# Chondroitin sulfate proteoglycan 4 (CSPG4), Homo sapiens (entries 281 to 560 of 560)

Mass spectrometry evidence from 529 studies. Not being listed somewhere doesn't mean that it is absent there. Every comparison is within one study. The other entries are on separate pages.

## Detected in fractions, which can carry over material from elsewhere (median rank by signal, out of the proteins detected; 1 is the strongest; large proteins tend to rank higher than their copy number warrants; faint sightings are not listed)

- glioblastoma cells, culture medium [#54 of 2300 (2 studies, 19 to 90)]
- KOPN-8 cells, cell surface [#55 of 2100 (1 study)]
- osteochondral explant culture medium, culture medium [#29 of 450 (1 study)]
- WI-26 fibroblasts, culture medium [#63 of 2000 (1 study)]
- metastatic melanoma tissue, extracellular vesicles [#120 of 6000 (1 study)]
- pancreatic stellate cells, cell surface [#72 of 1800 (1 study)]
- cancer-associated fibroblasts, culture medium [#88 of 2300 (2 studies, 57 to 120)]
- PANC-1 cells, culture medium [#76 of 1600 (1 study)]
- H2228 cells, culture medium [#70 of 1300 (1 study)]
- stem cells from human exfoliated deciduous teeth, culture medium [#92 of 2100 (1 study)]
- articular cartilage explants, culture medium [#43 of 460 (1 study)]
- OVCAR-8 cells, cell surface [#77 of 1300 (1 study)]
- MDA-MB-231 cells, sheddome supernatant [#99 of 2100 (1 study)]
- fibroblasts, mitochondria [#120 of 2300 (1 study)]
- fibroblasts, nucleus (Homo sapiens with Murine respirovirus) [#200 of 6600 (1 study)]
- fibroblasts, nucleus [#220 of 6600 (1 study)]
- adipocytes, mitochondria [#120 of 2000 (1 study)]
- hTERT-RPE1 cells, culture medium [#66 of 540 (1 study)]
- myotubes, culture medium [#150 of 2500 (1 study)]
- MDA-MB-231 cells, cell surface [#63 of 450 (1 study)]
- MDA-MB-231 cells, culture medium [#160 of 2700 (1 study)]
- fibroblasts, organelles [#260 of 6700 (1 study)]
- breast fibroblasts, extracellular vesicles [#110 of 1100 (1 study)]
- HT-29 cells, culture medium [#160 of 2200 (1 study)]
- fibroblasts, organelles (Homo sapiens with Murine respirovirus) [#280 of 6700 (1 study)]
- ASC52telo cells, extracellular vesicles [#220 of 3700 (1 study)]
- urine, extracellular vesicles [#160 of 1700 (3 studies, 140 to 420)]
- skin fibroblasts, extracellular vesicles [#92 of 520 (1 study)]
- bone marrow mesenchymal stromal cells, culture medium [#180 of 1900 (1 study)]
- dental pulp stem cells, culture medium [#200 of 2300 (1 study)]
- H1975 cells, culture medium [#150 of 1200 (1 study)]
- HIPEC cells, extracellular vesicles [#200 of 2200 (1 study)]
- T128 cells, cell surface [#230 of 2800 (1 study)]
- fibroblasts, culture medium [#110 of 620 (1 study)]
- vascular smooth muscle cells, extracellular vesicles [#270 of 3900 (1 study)]
- MOLM-14 cells, extracellular vesicles [#240 of 2800 (1 study)]
- endothelial cell-pericyte junctions, cell-cell junctions [#120 of 630 (1 study)]
- iPSC-derived cardiomyocytes, culture medium [#210 of 1500 (1 study)]
- colorectal cancer cell lines, culture medium [#360 of 4100 (1 study)]
- IGR37 cells, insoluble secretome fraction [#120 of 420 (1 study)]
- pancreatic cancer cell lines, culture medium [#370 of 4100 (1 study)]
- HIPEC cells, extracellular vesicles (Homo sapiens with Human betaherpesvirus 5) [#280 of 2300 (1 study)]
- amniotic fluid, depleted of abundant proteins (Homo sapiens with Human cytomegalovirus) [#190 of 960 (1 study)]
- aorta, anion exchange late peak [#220 of 1200 (1 study)]
- fibroblasts, mitochondria-enriched membranes [#350 of 3100 (1 study)]
- MRC-5 cells, membranes [#340 of 2800 (1 study)]
- IMR-90 cells, soluble fraction [#540 of 7100 (1 study)]
- carotid atherosclerotic plaque, extracellular vesicles [#210 of 980 (2 studies)]
- foreskin fibroblasts, cytoplasm [#520 of 5900 (1 study)]
- cerebral cortex, microvessels [#530 of 6100 (1 study)]
- lung cancer cell lines, culture medium [#450 of 4100 (1 study)]
- myoblasts, membranes [#390 of 3000 (1 study)]
- bone marrow mesenchymal stem cells, culture medium [#210 of 870 (1 study)]
- virions (Human betaherpesvirus 5 with Homo sapiens) [#340 of 2300 (2 studies, 340 to 350)]
- adipocytes, culture medium [#300 of 1600 (1 study)]
- mesenchymal stromal cells, extracellular vesicles [#370 of 2200 (1 study)]
- foreskin fibroblasts, nucleus [#540 of 4500 (1 study)]
- dermal fibroblasts, extracellular matrix [#300 of 1400 (1 study)]
- HaCaT cells, cell surface [#280 of 1100 (1 study)]
- IMR-90 cells, insoluble fraction [#720 of 7300 (1 study)]
- mesenchymal stem cells, culture medium [#260 of 950 (1 study)]
- cardiac progenitor cells, extracellular vesicles [#280 of 1100 (1 study)]
- HEK293T cells, extracellular vesicles [#450 of 2100 (3 studies, 340 to 460)]
- HCT116 cells, culture medium [#490 of 2400 (2 studies, 420 to 570)]
- glomerulus, cellular fraction [#520 of 2300 (1 study)]
- AC16 cells, extracellular vesicles [#510 of 2000 (1 study)]
- blood plasma, depleted of abundant proteins [#630 of 2600 (2 studies, 450 to 810)]
- aorta, whole extract [#550 of 2000 (1 study)]
- iPSC-derived cardiac fibroblast matrix, decellularized extracellular matrix [#970 of 5700 (1 study)]
- kidney organoids, cellular fraction [#1000 of 4100 (1 study)]
- U2OS cells, mitochondria-enriched membranes [#1100 of 3900 (1 study)]
- RPE1 cells, chromatin [#1200 of 4600 (1 study)]
- engineered vascular tissue, soluble extract [#1700 of 8100 (1 study)]
- angular gyrus, sarkosyl-insoluble fraction [#1700 of 7500 (1 study)]
- SH-SY5Y cells, plasma membrane [#1300 of 4600 (1 study)]
- fibroblasts, cytosol [#1500 of 6100 (1 study)]
- fibroblasts, cytosol (Homo sapiens with Murine respirovirus) [#1700 of 5900 (1 study)]
- LAPC-4 cells, extracellular vesicles [#1700 of 5600 (1 study)]

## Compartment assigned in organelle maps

- plasma membrane [U2OS cells, MRC-5 cells, HFFF2 cells, fibroblasts, HEK293 cells, SGBS adipocytes, SGBS preadipocytes]

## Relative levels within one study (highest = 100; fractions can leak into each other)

- skin cancer cell lines 100, soft tissue cancer cell lines 86, central nervous system cancer cell lines 81, pleura cancer cell lines 65, down to bone cancer cell lines 11
- hCMEC/D3 cells plasma membrane 100, hCMEC/D3 cells crude membranes 58, HBMEC/ciB cells plasma membrane 6, HBMEC/ciB cells crude membranes 5
- BT-549 cells 100, HCC1937 cells 65, SK-BR-3 cells 56, HCC1569 cells 56, down to LCC2 cells 43
- HCC1937 cells 100, BT-549 cells 31, MDA-MB-231 cells 25, MDA-MB-453 cells 22, down to MDA-MB-468 cells 19
- foreskin fibroblasts 100, induced pluripotent stem cells 12, embryoid bodies 11
- foreskin fibroblasts 100, embryoid bodies 23, embryonic stem cells 22
- foreskin fibroblasts 100, embryoid bodies 28, embryonic stem cells 25
- KOPN-8 cells cell surface 100, EBV B lymphoblastoid cells cell surface 1, BEL-1 cells cell surface 1
- KYSE-270 cells 100
- PNT2 cells membranes 100
- HFE cells 100
- iPSC-derived endothelial cells 100, induced pluripotent stem cells 24
- skull 100, pelvis 57, vertebra 31
- white adipose tissue 100, adipocytes 60, stromal vascular fraction 28
- RPE1 cells 100, U2OS cells 48, HCT116 cells 10, HEK293T cells 4
- SNU-182 cells 100, PH5CH hepatocytes 23, PLC/PRF/5 cells 2, HLE cells 1, down to Hep3B cells 1
- SK-MEL-2 cells 100, BLM cells 78, NCI-H1975 cells 18, LPS141 cells 15
- cancer-associated fibroblasts culture medium 100, colorectal cancer cell lines culture medium 36, lung cancer cell lines culture medium 35, pancreatic cancer cell lines culture medium 28
- SW1990 cells 100, Panc 10.05 cells 67, PANC-1 cells 14, AsPC-1 cells 2
- SNU-182 cells 100, PH5CH-LTm cells 25, PH5CH cells 23, PH5CM-LTb1 cells 2, down to Hep3B cells 1
- GIN31 cells 100, astrocytes 13, GIN8 cells 12
- GIN31 cells membranes 100, GIN8 cells membranes 25, astrocytes membranes 16
- fractions of neural stem cells: cytosol 100, whole 64, nucleus 17
- fractions of aorta: anion exchange late peak 100, anion exchange early peak 34, whole extract 29
- fractions of aorta: anion exchange late peak 100, whole extract 15, heparin cation exchange peak 9
- fractions of MDA-MB-231 cells: small extracellular vesicles 100, motile vesicles 12, blebbisomes 9, large extracellular vesicles 7

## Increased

- human A1847 ovarian cancer cells; dBET6-resistant vs parental: 1.8-fold (n=4)
- human A1847 ovarian cancer cells; thalidomide-degrader-resistant vs parental: 1.7-fold (n=4)
- human A375 melanoma cells; A922500 (DGAT1 inhibitor, 72 h) vs untreated: 1.5-fold (n=3)
- human A375 melanoma cells; CR-1-31-B (10 nM, 36 h) vs DMSO: 1.8-fold (n=4)
- conditioned medium of human adipocytes differentiated in culture from adipose-derived stem cells; HSL siRNA knockdown vs control GFP siRNA: 1.6-fold (n=8)
- primary normal human bronchial epithelial cells (NHBE) grown in culture; DZNep vs vehicle, SARS-CoV-2 infected: 1.7-fold (n=6)
- human BT-549 breast cancer cells vs human MCF-10A breast epithelial cells; BT-549 triple-negative breast cancer cells vs non-tumorigenic MCF-10A cells: 11-fold (n=9)
- human GSC456 glioblastoma stem cells; YRDC knockdown vs control knockdown, both in high threonine medium: 1.4-fold (n=4)
- human HEK293 Flp-In T-REx cells with tetracycline-induced KRAS-APEX2 fusion; KRAS G13D vs wild-type KRAS expression: quantified only in G13D (n=3)
- human HEK293 cells; MFN2 knockout vs wild type: 1.8-fold (n=5)
- human HEK293 cells; ATP5F1B knockout vs wild type: quantified only in ATP5F1B KO (n=3)
- human HEK293 wild-type cells; hypoxia (1% O2, 1 week) vs normoxia (21% O2): 1.5-fold (n=3)
- human HEK293T cells; chronic heat stress 39 °C for 4 days vs 37 °C, Hsp90α knockout: 1.6-fold (n=3)
- human HEK293T cells; chronic heat stress 39 °C for 4 days vs 37 °C, Hsp90β knockout: 2.8-fold (n=3)
- extracellular vesicles from human HEK-293T cells; TSPAN3 overexpression vs CD63 overexpression: 1.5-fold (n=3)
- H9 human embryonic stem cells differentiating into induced neurons by NGN2 induction; day 1 vs day 0 of neuronal differentiation: 1.5-fold (n=2)
- H9 human embryonic stem cells differentiating into induced neurons by NGN2 induction; day 2 vs day 0 of neuronal differentiation: 3.6-fold (n=2)
- H9 human embryonic stem cells differentiating into induced neurons by NGN2 induction; day 4 vs day 0 of neuronal differentiation: 6.3-fold (n=2)
- H9 human embryonic stem cells differentiating into induced neurons by NGN2 induction; day 6 vs day 0 of neuronal differentiation: 3-fold (n=2); this study has 3 more such comparisons
- decellularized extracellular matrix deposited by iPSC-derived cardiac fibroblasts; pro-fibrotic conditions (no bFGF, higher seeding density) vs control (bFGF): 2.9-fold (n=3)
- human iPSC-derived endothelial cells vs human induced pluripotent stem cells; iPSC-derived endothelial cells (day 21) vs undifferentiated iPSCs: 4.2-fold (n=3)
- human induced pluripotent stem cells differentiated into keratinocytes in culture; passage 0 vs day 17 of differentiation: 5.6-fold (n=5)
- human KOLF2.1J iPSCs differentiated into neurons in culture; day 3 of neuronal differentiation vs undifferentiated iPSCs: 2.1-fold (n=5)
- human K029A melanoma cells; pitavastatin (24 h) vs DMSO, in BRAF-inhibitor resistant cells: 2-fold (n=3)
- human K029A melanoma cells; chronic BRAF-inhibitor resistant vs parental, both DMSO-treated: 6.5-fold (n=3)
- chronically BRAF-inhibitor adapted human K029A melanoma cells; pitavastatin (24 h) vs DMSO, in LacZ-expressing cells: 1.7-fold (n=3)
- culture medium of human kidney PDGFRβ+ mesenchymal cells; TGF-β1 (48 h) vs untreated: 1.4-fold (n=3)
- culture medium of human kidney PDGFRβ+ mesenchymal cells; TGF-β1 (72 h) vs untreated: 1.6-fold (n=3)
- Mel-167 circulating melanoma tumor cell line with doxycycline-inducible CTTN shRNA; doxycycline-induced CTTN knockdown vs uninduced: 1.6-fold (n=3)
- human MO3.13 oligodendroglial cell line; PMA vs untreated: 2.7-fold (n=3)
- immortalized human skeletal muscle cells (7304.1 line) in differentiation medium vs immortalized human skeletal muscle cells (7304.1 line) in proliferation medium; differentiation medium vs proliferation medium: quantified only in differentiated control (n=3)
- primary human myotubes differentiated in culture from skeletal muscle myoblasts in serum-free medium; IGF1 supplementation vs none, day 8 of differentiation: 1.8-fold (n=4)
- primary human myotubes differentiated in culture from skeletal muscle myoblasts in serum-free medium; IGF1 supplementation vs none, day 9 of differentiation: 1.7-fold (n=4)
- primary human myotubes differentiated in culture from skeletal muscle myoblasts in serum-free medium; IGF1 supplementation vs none, day 10 of differentiation: 1.9-fold (n=4)
- human PANC-1 pancreatic cancer cells; RMC-7977 (168 h) vs DMSO: 2.9-fold (n=3)
- human RD embryonal rhabdomyosarcoma cells; STAU1 knockdown vs control: 8.8-fold (n=3)
- human ReNcell neural stem cells differentiated into neurons; day 8 vs day 0 of neuronal induction, 2D culture: 1.3-fold (n=2)
- human ReNcell neural stem cells differentiated into neurons; day 18 vs day 0 of neuronal induction, 2D culture: 2.1-fold (n=2)
- human induced pluripotent stem cell-derived retinal pigment epithelium monolayers; 48 h after enzymatic dissociation vs undissociated monolayer: 1.4-fold (n=3)
- human RPE1 cells arrested in G1 with palbociclib; palbociclib alone (enlarged) vs palbociclib plus Torin1 for 6 days: 1.7-fold (n=3)
- human RPE1 cells arrested in G1 with palbociclib; enlarged cells vs contact-inhibited cells, both in palbociclib for 6 days: 1.4-fold (n=3)
- full-thickness skin biopsies from leg wounds of healthy older adults; 2 days after wounding vs 1 day after wounding: 1.4-fold (n=14)
- formalin-fixed paraffin-embedded soft tissue sarcoma tumours from patients; leiomyosarcoma vs undifferentiated pleomorphic sarcoma: 1.5-fold (n=10)
- human SUM159 breast cancer cells; MZ1-resistant vs parental: 2.6-fold (n=4)
- human U2OS osteosarcoma cells; Nutlin-3a (24 h) vs DMSO, in parental cells: 1.9-fold (n=10)
- human U2OS osteosarcoma cells; Nutlin-3a (24 h) vs DMSO, in RFX7 knock-out cells: 2-fold (n=10)
- human U-2 OS osteosarcoma cells; CPSF6 knockdown vs non-silencing control, both at 37 °C: 1.5-fold (n=4)
- human U-2 OS osteosarcoma cells; CPSF6 knockdown vs non-silencing control, both at 39 °C: 1.7-fold (n=4)

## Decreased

- human A375 melanoma cells; auranofin vs untreated control: 2.5-fold (n=3)
- human A375 melanoma cells; BRAF inhibitor-resistant vs sensitive A375 cells: 4.2-fold (n=3)
- human A375 melanoma cells; tunicamycin vs untreated, in parental cells: 4.5-fold (n=3, technical repeats)
- human A375 melanoma cells; 6-thioguanine vs untreated, in parental cells: 4.8-fold (n=3, technical repeats)
- albumin-depleted amniotic fluid from pregnant women; about 26 weeks vs about 20 weeks of gestation: 1.4-fold (n=7)
- albumin-depleted amniotic fluid from pregnant women; about 31-33 weeks vs about 20 weeks of gestation: 1.5-fold (n=7)
- primary normal human bronchial epithelial cells (NHBE) grown in culture; SARS-CoV infection vs mock, both vehicle-treated: 1.8-fold (n=6)
- primary normal human bronchial epithelial cells (NHBE) grown in culture; SARS-CoV-2 infection vs mock, both vehicle-treated: 2.2-fold (n=6)
- goblet cells of human colon organoids grown in vitro vs stem cells of human colon organoids grown in vitro; goblet cells vs stem cells: 3.8-fold (n=3)
- CT5-3hTERT cancer-associated fibroblast spheroids; everolimus vs DMSO: 1.6-fold (n=3)
- cultured human cells; covalent PIN1 inhibitor CL41 vs DMSO: 1.4-fold (n=2)
- cultured human cells; FBL knockdown vs scrambled control, 48 h: 1.4-fold (n=3)
- cultured human cells; FBL knockdown vs scrambled control, 96 h: 1.9-fold (n=3)
- normal human dermal fibroblasts cultured in vitro; conversion into adipocyte-like cells vs non-converted fibroblasts: 2.2-fold (n=6)
- nuclear fraction of primary human foreskin fibroblasts; HSV-1 RF (3 h) vs mock: 1.6-fold (n=3)
- human gingival fibroblasts cultured in vitro; HSV-1 infection 72 h vs 0 h: 1.7-fold (n=3)
- human HCT116 colorectal carcinoma cells; auranofin vs untreated control: 4.1-fold (n=3)
- human HEK293 cells; MFN2-FLAG re-expression vs MFN2 knockout: 1.5-fold (n=5)
- human HEK293T cells; chronic heat stress 39 °C for 1 day vs 37 °C, wild type: 2.5-fold (n=3)
- human HEK293T cells; MG132 vs DMSO in complete medium: 1.9-fold (n=4)
- human HEK293T cells; MLN4924 vs DMSO in complete medium: 1.7-fold (n=4)
- human HFF-1 foreskin fibroblast cells; monkeypox virus infection (24 h) vs mock infection (24 h): 2.9-fold (n=5)
- human HFFF-TERT fibroblasts, cell-surface glycoprotein enrichment; vaccinia virus infection (18 h) vs mock: 1.3-fold (n=2)
- immortalized human gingival keratinocyte HGEK-16 cells; HK83 Δhcp vs wild-type HK83, both with A. actinomycetemcomitans JP2: 1.8-fold (n=6)
- immortalized human gingival keratinocyte HGEK-16 cells; HK83 Δtle5 Δglh vs wild-type HK83, both with A. actinomycetemcomitans JP2: 1.7-fold (n=6)
- human HMC3 microglial cells; narciclasine (24 h) vs DMSO: 1.5-fold (n=3)
- human hTERT RPE-1 retinal pigment epithelial cells; ionizing radiation-induced senescence vs proliferating cells: 1.7-fold (n=4)
- human Huh7 cells; 10 µM DUBTAC A1 (48 h) vs DMSO: 2.1-fold (n=3)
- proliferative early-passage human IMR90 lung fibroblasts; Inflachromene (5 days) vs untreated: 2.7-fold (n=3)
- proliferative early-passage human IMR90 lung fibroblasts; serum starvation (0.01% FBS, 1 day) vs complete medium: 2.7-fold (n=3)
- human IMR90 lung fibroblasts; 8 uM Bortezomib (4 h) vs untreated, senescent cells: 1.6-fold (n=4)
- H9 human embryonic stem cells differentiating into induced neurons by NGN2 induction; day 8 vs day 0 of neuronal differentiation: 1.6-fold (n=2)
- H9 human embryonic stem cells differentiating into induced neurons by NGN2 induction; day 10 vs day 0 of neuronal differentiation: 1.6-fold (n=2)
- H9 human embryonic stem cells differentiating into induced neurons by NGN2 induction; day 12 vs day 0 of neuronal differentiation: 1.4-fold (n=2)
- human iPSC-derived cells carrying doxycycline-inducible NGN2, cultured feeder-free; day 7 of neuronal induction vs undifferentiated iPSCs: quantified only in iPSC (n=3)
- human iPSC-derived cells carrying doxycycline-inducible NGN2, cultured feeder-free; day 14 of neuronal induction vs undifferentiated iPSCs: quantified only in iPSC (n=3)
- human induced pluripotent stem cells 201B7 vs human dermal fibroblasts HDF1388 in culture; iPSC 201B7 vs parental dermal fibroblasts: 81-fold (n=3)
- infrarenal abdominal aorta tissue from human adults; aneurysm tissue without thrombus vs control aorta: 11-fold (n=5)
- laser-microdissected inner epidermis (excluding stratum corneum) of human skin biopsies; lesional psoriasis skin vs healthy control skin: 2-fold (n=8)
- human KOLF2.1J iPSCs differentiated into neurons in culture; day 7 of neuronal differentiation vs undifferentiated iPSCs: 1.7-fold (n=5)
- human JMSU1 bladder cancer cells; erdafitinib-resistant vs parental: 2-fold (n=3)
- human K029A melanoma cells; pitavastatin plus GGPP vs pitavastatin alone, in BRAF-inhibitor resistant cells: 1.6-fold (n=3)
- iPSC-derived kidney organoids at day 20 of differentiation; hypoxia (1% O2, 48 h) vs normoxia at day 20: 1.6-fold (n=4)
- immortalized human KM155C25 skeletal muscle satellite cells; differentiation day 3 (72 h) vs proliferating myoblasts (day -1): 1.4-fold (n=3)
- immortalized human KM155C25 skeletal muscle satellite cells; differentiation day 4 (96 h) vs proliferating myoblasts (day -1): 1.4-fold (n=3)
- lung tissue of non-small cell lung cancer patients; lung tumor vs normal tumor-adjacent tissue: 2.8-fold (n=25)
- human MDA-MB-231 breast cancer cells; actinomycin D (18 h) vs untreated: 2.4-fold (n=5)
- human MDA-MB-231 breast cancer cells; CX-5461 (18 h) vs untreated: 2.7-fold (n=5)
- human MDA-MB-231 breast cancer cells; BMH-21 (18 h) vs untreated: 2.7-fold (n=5)
- human MDA-MB-231BR breast cancer cells; Plasmax vs DMEM culture medium: quantified only in DMEM (n=3)
- human mesenchymal stem cells during induced adipogenic differentiation; day 2 vs day 0 of adipogenic induction, no inhibitor: 1.7-fold (n=3)
- extracellular vesicles secreted by human MOLM-14 acute myeloid leukemia cells; 100 nM crenolanib vs DMSO control: 2-fold (n=3)
- extracellular vesicles secreted by human MOLM-14 acute myeloid leukemia cells; 10 nM crenolanib plus 50 nM HPI-1 vs DMSO control: 1.6-fold (n=3)
- primary human myotubes differentiated in culture from skeletal muscle myoblasts in serum-free medium; day 10 vs day 1 of differentiation, without IGF1: 1.7-fold (n=4)
- human NB1 neuroblastoma cells; ALKAL2 with lorlatinib vs ALKAL2 alone, 24 h: 1.9-fold (n=2)
- conditioned medium of human pancreatic stellate cells; crenolanib vs PDGFB: 2.4-fold (n=3)
- human RPE1 cells arrested in G1 with palbociclib; palbociclib 6 days vs 2 days: 2-fold (n=3)
- in vitro differentiated human SGBS adipocytes; 10 µM TBBPA vs DMSO (4 days): 1.7-fold (n=4)
- in vitro differentiated human SGBS adipocytes; 10 µM TCBPA vs DMSO (4 days): 1.7-fold (n=4)
- in vitro differentiated human SGBS adipocytes; 10 µM TBBPA vs DMSO (8 days): 3.5-fold (n=4)
- in vitro differentiated human SGBS adipocytes; 10 µM TCBPA vs DMSO (8 days): 2.1-fold (n=4)
- human SK-MEL-2 melanoma cells; CDS2 knockout vs control sgRNA: 2-fold (n=4)
- sonicate fluid from arthroplasty components removed at revision surgery from people; periprosthetic joint infection vs non-infectious arthroplasty failure: 4.5-fold (n=24)
- chromatin fraction of human U2OS cells; H2O2 (20 min) vs untreated: 1.5-fold (n=4)
- human UM-Chor1 chordoma cells expressing Cas9; TBXT-inhibiting DARPin D4 vs control DARPin E3_5, both with non-targeting sgRNA: 1.5-fold (n=3)
- urine of adult people; CKD stage 3 vs healthy controls: 2.9-fold (n=6)
- urine of adult people; CKD stage 5 vs healthy controls: 43-fold (n=6)
- urine of adult people; CKD stage 5 vs CKD stage 1: 38-fold (n=9)
- human WERI-RB1 retinoblastoma cells; etoposide-resistant WERI-ETOR vs parental WERI-RB1: quantified only in WERI-RB1 (n=5)

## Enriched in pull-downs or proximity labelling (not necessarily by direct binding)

- newly synthesized proteins enriched by click chemistry from culture medium of human A375 melanoma cells; AHA-labeled newly synthesized protein enrichment vs methionine-only negative control, both untreated: quantified only in AHA control (n=4)
- PhastID proximity-labeling streptavidin pull-downs from human A549 cells; wild-type KRAS PhastID pull-down vs no-bait control: quantified only in KRAS WT bait (n=3)
- PhastID proximity-labeling streptavidin pull-downs from human A549 cells; KRAS G12C PhastID pull-down vs no-bait control: quantified only in KRAS G12C bait (n=3)
- surface-biotinylated proteins from immortalized human astrocyte cell line; biotin-labelled surface pull-down vs no-biotin control: quantified only in Astro biotin (n=3)
- streptavidin pull-downs of surface proximity-biotinylated proteins from human BLM melanoma cells; anti-PD-L1 proximity biotinylation pull-down vs IgG1 isotype control: 2.9-fold (n=3)
- StcE E447D mucin pull-downs from human Capan-2 pancreatic cancer cell lysate vs human Capan-2 pancreatic cancer cell lysate; StcE E447D pull-down vs unenriched lysate: 62-fold (n=3)
- streptavidin pull-downs from sucrose-gradient fractions of human cells expressing MyrPalm-BirA*; biotin vs no biotin in MyrPalm-BirA* cells: quantified only in MyrPalm plus biotin (n=3)
- streptavidin pull-downs from sucrose-gradient fractions of human cells expressing MyrPalm-BirA* vs streptavidin pull-downs from sucrose-gradient fractions of human cells expressing BirA*; MyrPalm-BirA* with biotin vs non-targeted BirA*: quantified only in MyrPalm plus biotin (n=2)
- anti-V5 nanobody pull-downs from Toxoplasma gondii ME49-infected human foreskin fibroblasts; V5-MOSPD2 pull-down vs untagged control pull-down: quantified only in V5-MOSPD2 bait (n=2)
- UV-crosslinked human HCT116 cells, RNA-crosslinked proteins released by targeted RNase H digestion; RNase H digestion of 28S rRNA vs no RNase H: 2.1-fold (n=5)
- streptavidin pull-downs of biotinylated proteins from human HEK293 cells; TurboID-CFTR WT pull-down vs non-transfected cells: quantified only in TurboID-CFTR WT (n=4)
- streptavidin pull-downs of miniTurbo proximity labelling in human Flp-In T-REx 293 cells; RIPK2-miniTurbo pull-down vs GFP-miniTurbo, both DMSO: 2.2-fold (n=3)
- Strep-Tactin pull-downs from human HEK293T cell lysate; H1.2 pull-down vs empty beads: quantified only in H1.2 (n=3)
- cell surface of human 293T cells; biotinylated glycoproteins vs non-biotinylated background, parental cells: 36-fold (n=4)
- cell surface of human 293T cells; biotinylated glycoproteins vs non-biotinylated background, TECPR2 mutant cells: 480-fold (n=4)
- BioID streptavidin pull-downs from human LN229 glioblastoma cells; AXL-BirA-HA pull-down vs BirA-HA alone, both not stimulated: quantified only in AXL bait (n=3)
- BioID streptavidin pull-downs from human LN229 glioblastoma cells; AXL-BirA-HA pull-down vs BirA-HA alone, both stimulated with GAS6: quantified only in AXL bait GAS6 (n=3)
- streptavidin pull-downs of cell-surface proximity-labelled human MEL562 melanoma cells; TLR7 probe vs IgG control: 11-fold (n=3)
- streptavidin pull-downs of biotinylated proteins from human MRC-5/hTERT lung fibroblasts expressing TurboID fusions; TYK2-TurboID vs TurboID-GFP-NES, no IFN-α2: 2.4-fold (n=3)
- streptavidin pull-downs of biotinylated proteins from human MRC-5/hTERT lung fibroblasts expressing TurboID fusions; TYK2-TurboID vs TurboID-GFP-NES, both with IFN-α2 for 20 min: 6.2-fold (n=3)
- streptavidin pull-downs of biotinylated proteins from human MRC-5/hTERT lung fibroblasts expressing TurboID fusions; TYK2-TurboID vs TurboID-GFP-NES, both with IFN-α2 for 120 min: 5.7-fold (n=3)
- StcE E447D mucin pull-downs from human OVCAR-3 ovarian cancer cell lysate vs human OVCAR-3 ovarian cancer cell lysate; StcE E447D pull-down vs unenriched lysate: 210-fold (n=3)
- StcE E447D mucin pull-downs from human SK-BR-3 breast cancer cell lysate vs human SK-BR-3 breast cancer cell lysate; StcE E447D pull-down vs unenriched lysate: 3200-fold (n=3)
- surface-biotinylated proteins from human U-87 MG glioblastoma cells; biotin-labelled surface pull-down vs no-biotin control: 78-fold (n=3)
- streptavidin pull-downs from human U87MG glioma cells; surface-biotinylated capture vs control capture, normoxia: 16-fold (n=3)
- streptavidin pull-downs from human U87MG glioma cells; surface-biotinylated capture vs control capture, hypoxia: 7.9-fold (n=3)
- streptavidin pull-downs from human U87MG glioma cells; endocytosed biotinylated capture vs control capture, normoxia: 50-fold (n=3)
- streptavidin pull-downs from human U87MG glioma cells; endocytosed biotinylated capture vs control capture, hypoxia: 36-fold (n=3)

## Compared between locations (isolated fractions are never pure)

- Homo sapiens; primary adipocytes vs stromal vascular fraction: 2.2-fold higher (n=7)
- guanidine-HCl extracts of thoracic aortic aneurysm tissue from patients; anion exchange late peak vs protein extract: 3.5-fold higher (n=3)
- guanidine-HCl extracts of thoracic aortic aneurysm tissue from patients; anion exchange late peak vs early peak: 2.9-fold higher (n=3)
- Homo sapiens culture medium; CAF secretome vs colorectal cancer cell secretome: 2.2-fold higher (n=9)
- Homo sapiens; cancer-associated fibroblasts vs cancer cell lines: 11-fold higher (n=3)
- Homo sapiens cardiac progenitor cells extracellular vesicles; P2 subpopulation vs unfractionated bulk sEVs: 2-fold higher (n=4)
- small extracellular vesicles from human cardiac progenitor cell cultures, SEC-separated; P1 vs P2 subpopulation: 1.5-fold lower (n=4)
- cortical brain tissue of healthy adult humans; isolated cerebral vessels vs bulk cortical tissue: 4.8-fold higher (n=4)
- Homo sapiens; fibroblasts vs iPSCs: 8.6-fold higher (n=3)
- Homo sapiens; foreskin fibroblasts vs H9 embryonic stem cells: 4.4-fold higher (n=3)
- Homo sapiens; foreskin fibroblasts vs HS980 embryonic stem cells: 3.9-fold higher (n=3)
- Homo sapiens plasma membrane; HBMEC/ciB vs hCMEC/D3 plasma membrane: 16-fold lower (n=3)
- Homo sapiens hCMEC/D3 cells; plasma membrane vs crude membrane in hCMEC/D3 cells: 1.6-fold higher (n=3)
- Homo sapiens; immortalized HCMEC/D3 cells vs primary HBMVEC: 16-fold higher (n=3)
- Homo sapiens; HepG2 cells vs PH5CH hepatocytes: quantified only in PH5CH (n=3)
- Homo sapiens; HLE cells vs PH5CH hepatocytes: 20-fold lower (n=3)
- Homo sapiens; HT-29 cells vs iPSCs: 3.4-fold higher (n=3)
- laser-microdissected formalin-fixed paraffin-embedded lung sections from people with idiopathic pulmonary fibrosis; blood vessels vs alveoli: 2.1-fold higher (n=3)
- extracellular vesicles from human MDA-MB-231 breast cancer cells; MoVes vs small EVs: 8.2-fold lower (n=3)
- serum-free conditioned medium of human MRC5 lung fibroblasts; extracellular vesicle fraction vs soluble factor fraction: 1.9-fold lower (n=5)
- human neural stem cells; nucleus vs whole cell input: 3.4-fold lower (n=4)
- human neural stem cells; nucleus vs cytosol: 5.2-fold lower (n=4)
- Homo sapiens; islets vs exocrine tissue, non-pregnant: 2.1-fold higher (n=6)
- Homo sapiens; SCC-25 cells vs HSC-6 cells: quantified only in SCC-25 (n=3)
- Homo sapiens; skull vs pelvis: 1.7-fold higher (n=15)
- Homo sapiens; skull vs vertebra: 3.2-fold higher (n=15)
- Homo sapiens trophectoderm stem cells; extracellular vesicles vs whole cell lysate: quantified only in EVs (n=6)
- Homo sapiens; visceral vs subcutaneous adipose tissue: 2-fold lower (n=32)
- Homo sapiens; whole adipose tissue vs stromal vascular fraction: 3.7-fold higher (n=7)

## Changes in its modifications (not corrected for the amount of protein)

- T2272 phosphorylation (Q6UVK1): human PANC-1 pancreatic carcinoma cells; vvDD-IL2 vaccinia virus infection vs mock: 1.5-fold higher (n=4)